E3 ubiquitin-protein ligase RNF149 (RNF149), Homo sapiens

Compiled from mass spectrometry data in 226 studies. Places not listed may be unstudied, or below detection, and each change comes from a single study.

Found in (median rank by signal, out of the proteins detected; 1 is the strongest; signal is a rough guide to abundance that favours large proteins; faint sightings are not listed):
urine | rank 590 of 1700 (8 studies, middle half 430 to 760)
iPSC-derived dopaminergic neurons | rank 1500 of 8800 (1 study)
CaOV3 cells | rank 1200 of 5000 (1 study)
VL-17A cells | rank 1600 of 6100 (1 study)
A-498 cells | rank 1500 of 3300 (1 study)
K029A cells | rank 2200 of 6600 (1 study)
melanoma cells | rank 2600 of 7400 (1 study)
bronchoalveolar lavage fluid | rank 2100 of 4600 (1 study)
umbilical vein endothelial cells | rank 2400 of 6200 (2 studies, 1100 to 3800)
CD4+ T cells | rank 2700 of 7700 (2 studies, 1800 to 3700)
IMR-90 cells | rank 2700 of 7500 (1 study)
ECRF24 cells | rank 1800 of 3300 (1 study)
LM3 cells | rank 2300 of 5300 (1 study)
A549-ACE2 cells | rank 2600 of 5700 (1 study)
brain microvascular endothelial cells | rank 2500 of 5300 (3 studies, 1600 to 2900)
CHLA-266 cells | rank 1800 of 2700 (1 study)
MFM223 and MDA-MB-231 cells | rank 3000 of 6900 (1 study)
OV231 cells | rank 3100 of 7200 (1 study)
fibroblasts (Homo sapiens with Human betaherpesvirus 5) | rank 3000 of 6900 (1 study)
MDA-MB-231 cells | rank 3100 of 7000 (9 studies, middle half 2900 to 3300)
MelJuSo cells | rank 3100 of 6700 (1 study)
blood neutrophils | rank 2500 of 4500 (2 studies, 2500 to 2600)
KM12 cells | rank 3100 of 6700 (1 study)
A549-ACE2 cells (Homo sapiens with Severe acute respiratory syndrome-related coronavirus) | rank 2900 of 5700 (1 study)
kidney endothelial cells | rank 3600 of 8500 (1 study)
1321N1 cells | rank 4000 of 11000 (1 study)
neutrophils | rank 2400 of 3800 (2 studies, 1300 to 3500)
HepG2 cells | rank 3500 of 7800 (11 studies, middle half 2700 to 4400)
K562 cells | rank 3600 of 8200 (2 studies, 1500 to 5700)
PEO1 cells | rank 3100 of 6300 (1 study)
SW480 cells | rank 3400 of 6900 (3 studies, 2700 to 4700)
lung endothelial cells | rank 3700 of 8500 (1 study)
HFFF2 cells (Homo sapiens with Human betaherpesvirus 5) | rank 3400 of 6800 (1 study)
HFFF-TERT fibroblasts (Homo sapiens with Human betaherpesvirus 5) | rank 3600 of 7800 (1 study)
Ewing sarcoma cells | rank 3500 of 7300 (1 study)
COR-L24 cells | rank 3800 of 8500 (1 study)
brain endothelial cells | rank 3900 of 8500 (1 study)
colorectal cancer organoids | rank 3400 of 6400 (1 study)
SW480 and SW620 cells | rank 2600 of 3700 (1 study)
patient-derived tumoroids | rank 3500 of 6600 (1 study)
proximal tubular epithelial cells | rank 3400 of 6400 (1 study)
MIA PaCa-2 cells | rank 3600 of 6800 (3 studies, 2500 to 3800)
fibroblasts | rank 3700 of 7200 (2 studies, 3400 to 4000)
A549-ACE2 cells (Homo sapiens with Severe acute respiratory syndrome coronavirus 2) | rank 3300 of 5700 (1 study)
HCCLM3 cells | rank 3400 of 5800 (1 study)
valve interstitial cells | rank 3900 of 7600 (1 study)
LS174T cells | rank 3500 of 6000 (1 study)
monocyte-derived macrophages | rank 3300 of 5500 (2 studies, 2600 to 4000)
gingival fibroblasts (Homo sapiens with Human alphaherpesvirus 1) | rank 3300 of 5200 (1 study)
endothelial cells | rank 3000 of 4300 (1 study)
BT-549 cells | rank 4000 of 7500 (1 study)
N/TERT-1 keratinocytes | rank 3800 of 6900 (1 study)
HEL cells | rank 3400 of 5500 (1 study)
Flp-In 293 cells | rank 4000 of 7700 (1 study)
germinal vesicle oocytes | rank 3600 of 6000 (1 study)
iPSC-derived macrophages | rank 4000 of 7200 (2 studies, 3200 to 4700)
SW1463 cells | rank 4400 of 8600 (1 study)
skin fibroblasts | rank 4100 of 7300 (2 studies, 2300 to 5900)
CD8+ CAR-T cells | rank 3800 of 6400 (1 study)
SU.86.86 cells | rank 4300 of 7900 (1 study)
HEK293 cells | rank 4200 of 7500 (9 studies, middle half 4000 to 4600)
A375 cells | rank 3900 of 6400 (2 studies, 3800 to 3900)
HT-29 cells | rank 4600 of 9100 (3 studies, 4600 to 6100)
SK-MEL-28 cells | rank 5100 of 11000 (1 study)
tumor pericytes | rank 3700 of 5600 (1 study)
Caco-2 cells (Homo sapiens with Severe acute respiratory syndrome coronavirus 2) | rank 4200 of 7400 (1 study)
aortic endothelial cells | rank 4600 of 8600 (1 study)
T cells | rank 3500 of 5100 (1 study)
OECM-1 cells | rank 4000 of 6700 (1 study)
SW620 cells | rank 4100 of 6800 (1 study)
PC-3 cells | rank 4300 of 7500 (5 studies, 2600 to 4900)
CD4+ CAR-T cells | rank 3500 of 5100 (1 study)
Huh7 cells | rank 4300 of 7500 (8 studies, middle half 3300 to 4700)
THP-1 macrophages | rank 4200 of 7100 (1 study)
microglia | rank 4300 of 7200 (1 study)
TEX cells | rank 4100 of 6800 (1 study)
Caco-2 cells | rank 4300 of 7400 (1 study)
MCF7 cells | rank 4500 of 8000 (5 studies, 2700 to 5300)
Jurkat cells | rank 4700 of 8800 (2 studies, 4100 to 5300)
Huh7 cells (Homo sapiens with SARS coronavirus) | rank 4000 of 6500 (1 study)
HCT116 cells | rank 4700 of 8700 (4 studies, 4100 to 6100)
trophectoderm-like cells | rank 4700 of 8600 (1 study)
astrocytes (Homo sapiens with Severe acute respiratory syndrome coronavirus 2) | rank 3800 of 5600 (1 study)
cardiac endothelial cells | rank 4700 of 8400 (1 study)
HFFF-TERT fibroblasts (Homo sapiens with human cytomegalovirus) | rank 3900 of 5800 (1 study)
NCI-H660 cells | rank 5100 of 9500 (1 study)
Calu-3 cells | rank 4500 of 7400 (2 studies, 4100 to 5000)
gastric cancer cell lines | rank 4600 of 7500 (1 study)
intestinal organoid monolayers (Homo sapiens with microbial community) | rank 4200 of 6300 (1 study)
hepatic stellate cells | rank 4300 of 6400 (1 study)
GAMG cells | rank 4400 of 7000 (2 studies, 4300 to 4600)
Calu-3 cells (Homo sapiens with Severe acute respiratory syndrome coronavirus 2) | rank 4600 of 7500 (2 studies, 4300 to 5000)
mesenchymal stem cells | rank 4400 of 6800 (1 study)
organotypic epidermis | rank 4400 of 6700 (1 study)
HUVEC | rank 4700 of 7500 (2 studies, 4100 to 5300)
LM2 cells | rank 4700 of 7400 (1 study)
DLD-1 cells | rank 5200 of 9300 (2 studies, 3900 to 6600)
fibroblasts (Homo sapiens with human cytomegalovirus) | rank 4400 of 6600 (1 study)
HT-1080 cells | rank 5000 of 8500 (2 studies, 4400 to 5600)
KM12C cells | rank 4500 of 6800 (1 study)
choroid plexus organoids | rank 4400 of 6300 (1 study)
lymphoma cell lines | rank 5300 of 9100 (1 study)
skin organoid epidermis | rank 4700 of 7100 (1 study)
RD cells | rank 4900 of 7700 (2 studies, 3500 to 6300)
HAP1 cells | rank 4700 of 7100 (5 studies, 3700 to 5600)
LS180 cells | rank 5900 of 11000 (1 study)
A549 cells | rank 5100 of 8100 (3 studies, 4500 to 5900)
1BR3-hTERT cells | rank 4900 of 7400 (1 study)
SH-SY5Y cells | rank 5200 of 8400 (1 study)
OCI-Ly1 cells | rank 5100 of 7900 (1 study)
Huh7 cells (Homo sapiens with Severe acute respiratory syndrome coronavirus 2) | rank 5000 of 7600 (1 study)
liver endothelial cells | rank 5300 of 8400 (1 study)
THP-1 macrophages (Homo sapiens with Vaccinia virus) | rank 5000 of 7200 (1 study)
colon organoids | rank 5100 of 7400 (1 study)
KYSE-270 cells | rank 5400 of 8300 (1 study)
HaCaT cells | rank 5800 of 9000 (2 studies, 5500 to 6000)
iPSC-derived cardiomyocytes | rank 6500 of 11000 (1 study)
SNU-C5 cells | rank 5500 of 8000 (1 study)
LNCaP cells | rank 5900 of 8800 (1 study)
blood outgrowth endothelial cells | rank 5700 of 8300 (1 study)
SNU-C5 cells (Homo sapiens with Escherichia coli) | rank 6100 of 9100 (1 study)
OVCAR-3 cells | rank 5900 of 8700 (2 studies, 5100 to 6700)
kidney tubular epithelial cells | rank 6300 of 9200 (1 study)
MDA-MB-468 cells | rank 7200 of 11000 (1 study)

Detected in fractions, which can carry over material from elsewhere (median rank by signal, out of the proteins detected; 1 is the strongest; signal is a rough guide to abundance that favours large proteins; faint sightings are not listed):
CD14+ monocytes, cell surface | rank 95 of 500 (1 study)
T128 cells, cell surface | rank 340 of 2800 (1 study)
REH cells, cell surface | rank 350 of 2300 (1 study)
A549 cells, late endosomes (Homo sapiens with Influenza A virus) | rank 650 of 7200 (1 study)
MIHA cells, extracellular vesicles | rank 330 of 1800 (1 study)
A549 cells, early endosomes (Homo sapiens with Influenza A virus) | rank 800 of 7400 (1 study)
SEM cells, cell surface | rank 500 of 2400 (1 study)
MIA PaCa-2 cells, cell surface | rank 390 of 1300 (1 study)
AGS cells, extracellular vesicles | rank 430 of 1400 (1 study)
MDA-MB-231 cells, extracellular vesicles | rank 450 of 1600 (2 studies, 330 to 570)
TOM-1 cells, cell surface | rank 570 of 2300 (1 study)
BEL-1 cells, cell surface | rank 580 of 2300 (1 study)
plasma cells, cell surface | rank 760 of 3500 (1 study)
SUP-B15 cells, cell surface | rank 630 of 2300 (1 study)
HEK293T cells, lysosomes | rank 720 of 2700 (1 study)
N/TERT keratinocytes, cell surface | rank 810 of 2800 (1 study)
IMR-90 cells, insoluble fraction | rank 1400 of 7300 (1 study)
K562 cells, lysosomal insoluble fraction | rank 1000 of 3600 (1 study)

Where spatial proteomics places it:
Golgi apparatus, including endosome and lysosome | NCI-H322 cells, U251 cells
plasma membrane | HEK293 cells, SGBS preadipocytes
endoplasmic reticulum | A549 cells

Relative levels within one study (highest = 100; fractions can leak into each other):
pancreas cancer cell lines 100, upper aerodigestive tract cancer cell lines 92, stomach cancer cell lines 86, pleura cancer cell lines 77, down to bone cancer cell lines 37
BT-549 cells 100, HCC1569 cells 77, HCC1954 cells 76, HCC1937 cells 70, down to SK-BR-3 cells 57
SUM149PT cells 100, HCC38 cells 68, BT-20 cells 65, MDA-MB-157 cells 64, down to T47D cells 38
BT-549 cells 100, HCC2157 cells 92, HCC1599 cells 69, MDA-MB-231 cells 67, down to MDA-MB-453 cells 56
REH cells cell surface 100, SEM cells cell surface 72, TOM-1 cells cell surface 66, BEL-1 cells cell surface 42, down to RS4;11 cells cell surface 13
COG-LL-317 cells 100, TALL-104 cells 61, COG-LL-355h cells 58, CCRF-CEM cells 56, down to ALL-PO cells 26
COR-L24 cells 100, SU.86.86 cells 73, KYSE-270 cells 33
CAL-33 cells 100, Jurkat cells 43, SK-N-AS cells 34, HEK293T cells 13
CaOV3 cells 100, JHOC-5 cells 12, ES-2 cells 10
fractions of MDA-MB-231 cells: small extracellular vesicles 100, blebbisomes 70, motile vesicles 33, large extracellular vesicles 21

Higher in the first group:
human A375 melanoma cells | CR-1-31-B (10 nM, 36 h) vs DMSO | quantified only in A375 CR-1-31-B (n=4)
human acute myeloid leukaemia cells | TGS1 knockdown vs control shRNA | 2.2-fold (n=3)
primary B cells isolated from human peripheral blood and cultured | EBV infection (2 days) vs uninfected | 1.5-fold (n=3)
primary B cells isolated from human peripheral blood and cultured | EBV infection (4 days) vs uninfected | 1.7-fold (n=3)
primary B cells isolated from human peripheral blood and cultured | EBV infection (7 days) vs uninfected | 1.8-fold (n=3)
primary B cells isolated from human peripheral blood and cultured | EBV infection (14 days) vs uninfected | 1.9-fold (n=3)
primary B cells isolated from human peripheral blood and cultured | EBV infection (28 days) vs uninfected | 2.5-fold (n=3)
human BxPC-3 pancreatic ductal adenocarcinoma cells | RS-35d (20 µM, 24 h) vs DMSO vehicle | 3.2-fold (n=3)
human Caco-2 cells | TNFa-mix vs untreated | quantified only in TNFa-mix (n=6)
human Calu-3 lung adenocarcinoma cells | alpha variant SARS-CoV-2 (7 days) vs not infected | 1.4-fold (n=3)
primary human coronary artery endothelial cells cultured for 7 days | 1% O2 vs 20% O2 for 7 days | quantified only in 1% O2 (n=5)
cultured human cells (FamC set) | Torin plus ATR inhibitor vs Torin alone | 3.3-fold (n=4)
cultured human cells (FamB set) | Torin plus ATR inhibitor vs Torin alone | 3.6-fold (n=4)
cultured human cells | STM METTL3 inhibitor vs DMSO | 1.4-fold (n=4)
subcellular fractions of human fibroblast cells | Sendai virus infection vs uninfected | 2.9-fold (n=3)
human fibroblast cells | Sendai virus (6 h) vs uninfected | 2.6-fold (n=2)
human fibroblast cells | Sendai virus (8 h) vs uninfected | 4.5-fold (n=2)
human gingival fibroblasts cultured in vitro | HSV-1 infection 36 h vs 0 h | 2.1-fold (n=3)
human gingival fibroblasts cultured in vitro | HSV-1 infection 48 h vs 0 h | 1.8-fold (n=3)
human gingival fibroblasts cultured in vitro | HSV-1 infection 72 h vs 0 h | 1.7-fold (n=3)
human Hap1 cells | chloroquine vs untreated | 6.3-fold (n=2)
human Hap1 cells | chloroquine vs untreated, both DDI2 knockout | 5.2-fold (n=2)
human HCT116 colorectal cancer cells | BRG1 knockout after 8 months vs early time point | 1.4-fold (n=2)
human HEK293 cells | AOX expression in COX6B1 knockout vs COX6B1 knockout | 3-fold (n=3)
human HEK293 wild-type cells | hypoxia (1% O2, 1 week) vs normoxia (21% O2) | 1.7-fold (n=3)
human HEK293T cells | miR-34a vs negative control siRNA | 1.5-fold (n=5)
human HEK293T cells | abasic-modified miR-34a vs negative control siRNA | 1.5-fold (n=5)
human HEK293T cells | MG132 vs DMSO in complete medium | 5.7-fold (n=4)
human HEK293T cells | MG132 vs DMSO in cysteine-free medium | 3.9-fold (n=4)
lysosomes purified from human HEK293T cells | LYSET knockout vs wild type | 4-fold (n=3)
human HFF-1 foreskin fibroblasts | HCMV infection (72 h) vs mock, in wild-type cells | 2.9-fold (n=4)
human HFF-1 foreskin fibroblasts | HCMV infection (72 h) vs mock, in ZAP knockout cells | 2.8-fold (n=4)
human HFFF-TERT fibroblasts | MG132 (from 2 h after infection) vs no MG132, in vaccinia virus infection at 12 h | 3.9-fold (n=3)
human HMC3 microglial cells | Torin2 (24 h) vs DMSO | 4.2-fold (n=3)
human HT-1080 fibrosarcoma cells | RSL3 vs vehicle (DMSO) | 1.4-fold (n=3)
human HT-1080 cells | PSTK knockout vs wild type, both treated with BSO | 3.6-fold (n=5)
human HT-29 colorectal adenocarcinoma cells | 25 µM mitragynine (24 h) vs DMSO vehicle | 2.8-fold (n=5)
human HT-29 colorectal adenocarcinoma cells | 50 µM mitragynine (24 h) vs DMSO vehicle | 6-fold (n=5)
human Huh7 hepatoma cells | 10 mM FAC vs untreated | 2.5-fold (n=4)
human Huh7 hepatoma cells | 1 mM FAC with copper vs untreated | 1.7-fold (n=4)
human Huh7 hepatoma cells | 10 mM FAC with copper vs untreated | 1.8-fold (n=4)
H9 human embryonic stem cells differentiating into induced neurons by NGN2 induction | day 1 vs day 0 of neuronal differentiation | 1.3-fold (n=2)
human induced pluripotent stem cells differentiated into keratinocytes in culture | day 17 of differentiation vs day 0 | 1.8-fold (n=5)
human iPSC-derived macrophages (KOLF2 line) differentiated in culture | LPS (24 h) vs unstimulated | 1.6-fold (n=3)
human Ff-I01 iPSCs differentiated into hepatocyte-like cells in 2D culture | day 11 of differentiation vs day 0 iPSCs | 1.7-fold (n=3)
human Ff-I01 iPSCs differentiated into hepatocyte-like cells in 2D culture | day 13 of differentiation vs day 0 iPSCs | 3.8-fold (n=3)
human Ff-I01 iPSCs differentiated into hepatocyte-like cells in 2D culture | day 17 of differentiation vs day 0 iPSCs | 2.7-fold (n=2)
human Ff-I01 iPSCs differentiated into hepatocyte-like cells in 2D culture | day 21 of differentiation vs day 0 iPSCs | 2.5-fold (n=3)
human K562 leukemia cells | CDS2 knockout vs control sgRNA | 3.1-fold (n=4)
lysosomes isolated by Lyso-IP from human K562 CRISPRi cells (total lysosomal extract) | MYLIP knockdown vs non-targeting control | 1.6-fold (n=3)
lysosomes isolated by Lyso-IP from human K562 CRISPRi cells (total lysosomal extract) | ATP6V1E1 knockdown vs non-targeting control | 2.8-fold (n=3)
human LX2 hepatic stellate cells | A-83-01 vs no inhibitor, both with TGFb | 1.6-fold (n=3)
human MCF-7 breast cancer cells FACS-sorted from 3D spheroids | co-culture with neural progenitor cells vs spheroids alone | 1.7-fold (n=4)
human MDA-MB-231 breast cancer cells | PLXNB2 siRNA knockdown vs control siRNA, both as clusters | 2-fold (n=3)
human MDA-MB-231 triple-negative breast cancer cells | cisplatin-resistant vs cisplatin-sensitive | 1.7-fold (n=3)
human MDA-MB-231 breast cancer cells | palbociclib (7 days) vs DMSO, in serum-containing medium | 2.2-fold (n=2)
human MDA-MB-231 breast cancer cells | palbociclib (7 days) vs DMSO, serum-free medium for the last 24 h | 1.5-fold (n=3)
human MDA-MB-231 triple-negative breast cancer cells | radioresistant vs parental (radiosensitive) | 2.3-fold (n=3)
human MIA PaCa-2 pancreatic cancer cells | JPH203 plus MK-2206 vs JPH203 alone | 1.3-fold (n=3)
human NCI-H1944 lung adenocarcinoma cells | IFN-γ (48 h) vs no IFN-γ, both with PTP4A1 siRNA | 1.8-fold (n=3)
human OCI-Ly18 diffuse large B cell lymphoma cells | DOT1L inhibitor plus EZH2 inhibitor vs DMSO | 1.7-fold (n=4)
human OMM2.5 uveal melanoma cells expressing Cas9 with a doxycycline-inducible CDS2 sgRNA | doxycycline-induced CDS2 knockout vs DMSO vehicle | 1.7-fold (n=3)
human OV231 ovarian cancer cells | wheldone (1 µM, 24 h) vs DMSO | 1.5-fold (n=3)
human OV81.2 ovarian cancer cells | wheldone (1 µM, 24 h) vs DMSO | 1.9-fold (n=3)
human OVCAR3 ovarian cancer cells | wheldone (1 µM, 24 h) vs DMSO | 2.1-fold (n=3)
in vitro differentiated human SGBS adipocytes | rosiglitazone vs DMSO (8 days) | 1.5-fold (n=3)
in vitro differentiated human SGBS adipocytes | 10 µM TBBPA vs DMSO (8 days) | 2.5-fold (n=4)
in vitro differentiated human SGBS adipocytes | 10 µM TCBPA vs DMSO (8 days) | 1.5-fold (n=4)
human SH-SY5Y neuroblastoma cells | differentiation for 10 days vs undifferentiated, wild type | 2.2-fold (n=3)
human SK-MEL-2 melanoma cells | CDS2 knockout vs control sgRNA | 1.7-fold (n=4)
PMA-differentiated human THP-1 macrophages | heat-inactivated MVA (12 h) vs mock-infected (12 h) | 1.8-fold (n=2)
human TOV-112D ovarian cancer cells treated with transfection reagent | tRNALeu(TAA) transfection vs no tRNA, both with 100 nM camptothecin | 1.7-fold (n=3)
small extracellular vesicles from human triple-negative breast cancer cells | chloroquine vs untreated | 1.8-fold (n=3)
primary human umbilical vein endothelial cells (HUVEC) | 1 mM glyoxal (48 h) vs untreated | 5.6-fold (n=4)
primary human umbilical vein endothelial cells (HUVEC) cultured in vitro | 1 mM glyoxal (48 h) vs untreated | 2.1-fold (n=4)
human VL-17A cells (HepG2 derivative overexpressing alcohol dehydrogenase and CYP2E1) | 100 mM ethanol for 48 h vs untreated | 2.1-fold (n=5)

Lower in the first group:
human 22Rv1 prostate cancer cells vs human RWPE-1 benign prostate epithelial cells | 22Rv1 prostate cancer cells vs benign RWPE-1 cells, both in MEM | 2.8-fold (n=3)
migrasomes purified from human 786-O renal carcinoma cells | ITM2B knockdown vs control | 1.7-fold (n=3)
FACS-sorted erythroid cells from in vitro differentiation of human CD34+ hematopoietic stem and progenitor cells | polychromatophilic stage vs late basophilic stage | 2.2-fold (n=4)
patient-derived GNS166 glioma stem cells cultured as adherent neural stem cell cultures | 5 µM FRB44 vs untreated | 1.5-fold (n=4)
human HCT116 cells | indisulam (24 h) vs DMSO | 1.5-fold (n=6)
human HEK293 cells | COX6B1 knockout vs wild type | 3.9-fold (n=3)
human HEK293 cells | ATP5F1B knockout vs wild type | 1.5-fold (n=3)
human HEK293 cells | SDHA knockout vs control | 1.9-fold (n=3)
extracellular vesicles from human HEK-293T cells | TSPAN2 overexpression vs CD63 overexpression | 1.7-fold (n=3)
human HepG2 hepatoma cells | acetaminophen vs DMSO vehicle | 1.5-fold (n=3)
human HL-60 acute myeloid leukemia cells | venetoclax-azacitidine resistant subline vs parental | 2.3-fold (n=4)
human HMC3 microglial cells | narciclasine (24 h) vs DMSO | 1.7-fold (n=3)
human Huh7 hepatoma cells | MERS-CoV infection (24 h) vs mock | 1.6-fold (n=3)
NP-40-insoluble fraction of human IMR90 lung fibroblasts | replicative senescent vs proliferative | 1.5-fold (n=4)
NP-40-insoluble fraction of human IMR90 lung fibroblasts | replicative senescent vs proliferative, both ATP-supplemented | 1.5-fold (n=4)
total lysate of human IMR90 lung fibroblasts | replicative senescent vs proliferative | 1.5-fold (n=4)
proliferative early-passage human IMR90 lung fibroblasts | Inflachromene (5 days) vs untreated | 2.1-fold (n=3)
H9 human embryonic stem cells differentiating into induced neurons by NGN2 induction | day 2 vs day 0 of neuronal differentiation | 1.4-fold (n=2)
H9 human embryonic stem cells differentiating into induced neurons by NGN2 induction | day 4 vs day 0 of neuronal differentiation | 2.2-fold (n=2)
H9 human embryonic stem cells differentiating into induced neurons by NGN2 induction | day 6 vs day 0 of neuronal differentiation | 2.3-fold (n=2)
H9 human embryonic stem cells differentiating into induced neurons by NGN2 induction | day 8 vs day 0 of neuronal differentiation | 2.5-fold (n=2); this study has 2 more such comparisons
human iPSC-derived (KOLF2.1J) neurons differentiated for 21 days | HSV-1 (MOI 1, 5 days) vs mock infection | 1.9-fold (n=3)
human K029A melanoma cells | chronic BRAF-inhibitor resistant vs parental, both DMSO-treated | 1.8-fold (n=3)
human K562 cells stably transduced with a lentiviral vector | LIN28A overexpression vs empty vector | 1.4-fold (n=3)
human LNCaP prostate cancer cells vs human RWPE-1 benign prostate epithelial cells | LNCaP prostate cancer cells vs benign RWPE-1 cells, both in MEM | 5-fold (n=3)
human LNCaP cells | compound T (48 h) vs DMSO | 2.2-fold (n=3)
human MCF7 breast cancer cells | STARD7 shRNA knockdown vs control shRNA | 1.6-fold (n=3)
human NB1 neuroblastoma cells | ALKAL2 with lorlatinib vs ALKAL2 alone, 24 h | 1.5-fold (n=2)
human PaTu-8902 pancreatic cancer cells | 5 uM brequinar (7 days) vs DMSO | 1.5-fold (n=3)
human PaTu-8988T pancreatic cancer cells | 5 uM brequinar (24 h) vs DMSO | 1.3-fold (n=3)
human PC3 prostate cancer cells vs human RWPE-1 benign prostate epithelial cells | PC3 prostate cancer cells vs benign RWPE-1 cells, both in MEM | 1.8-fold (n=3)
human RD embryonal rhabdomyosarcoma cells | STAU1 knockdown vs control | 1.7-fold (n=3)
human induced pluripotent stem cell-derived retinal pigment epithelium monolayers | 12 h after enzymatic dissociation vs undissociated monolayer | 1.6-fold (n=3)
human induced pluripotent stem cell-derived retinal pigment epithelium monolayers | 48 h after enzymatic dissociation vs undissociated monolayer | 2.4-fold (n=3)
human RWPE-1 benign prostate epithelial cells | KSFM vs MEM culture medium in RWPE-1 cells | 2.4-fold (n=3)
in vitro stimulated primary human T cells | chronic vs acute stimulation at day 8 | 2.4-fold (n=3)

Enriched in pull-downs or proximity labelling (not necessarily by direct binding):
anti-HA pull-downs from human A549 cells expressing HA-tagged viral proteins | HA-SARS-CoV-2 ORF3 pull-down vs control pull-down | 9.2-fold (n=4)
streptavidin pull-downs of miniTurbo proximity labelling in human Flp-In T-REx 293 cells | LYN-miniTurbo pull-down vs GFP-miniTurbo, both DMSO | 5.5-fold (n=3)
anti-FLAG pull-downs from human Huh7 cells expressing FLAG-tagged dengue virus envelope protein | wild-type envelope pull-down vs control pull-down | quantified only in Huh7 WT E (n=3)
anti-FLAG pull-downs from human Huh7 cells expressing FLAG-tagged dengue virus envelope protein | E273T envelope pull-down vs control pull-down | quantified only in Huh7 E273T (n=3)
anti-FLAG pull-downs from human MDA-MB-231 cells | Flag-UBL3 pull-down vs Flag-UBL3 C113/114A mutant pull-down | quantified only in Flag-UBL3 (n=3)
streptavidin pull-downs of newly synthesized extracellular matrix proteins from human NCI-H358 lung carcinoma cells grown in decellularized rat lung scaffolds | Ac4GalNAz-labelled pull-down vs vehicle (DMSO) pull-down | quantified only in scaffold Ac4GalNAz (n=3)
anti-Cav-1 pull-downs from human XG-21 myeloma cells vs anti-IgG isotype control pull-downs from human XG-21 myeloma cells | Cav-1 pull-down vs IgG isotype control pull-down | quantified only in Cav-1 IP (n=5)

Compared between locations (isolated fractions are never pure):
Homo sapiens CD4+ T cells | membrane/organelle fraction vs cytosol, resting cells | 2.4-fold higher (n=3)
Homo sapiens | immortalized HCMEC/D3 cells vs primary HBMVEC | 2.2-fold lower (n=3)
Homo sapiens | HepG2 cells vs PH5CH hepatocytes | 3.5-fold higher (n=3)
extracellular vesicles from conditioned medium of human Jurkat cells | 100,000 g pellet vs 10,000 g pellet | 2.7-fold higher (n=3)
Homo sapiens | KURAMOCHI vs CAOV3 cells | 14-fold lower (n=6)
extracellular vesicles from human MDA-MB-231 breast cancer cells | MoVes vs small EVs | 2.9-fold lower (n=3)

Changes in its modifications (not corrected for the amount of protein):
K121 acetylation (Q8NC42): human HAP1 cells | HDAC3 knockout with catalytically inactive HDAC3 vs wild type | 1.4-fold lower (n=3)
Y229 phosphorylation (Q8NC42): human HepG2 cells | 10% serum (10 min) vs untreated | 35-fold higher (n=4)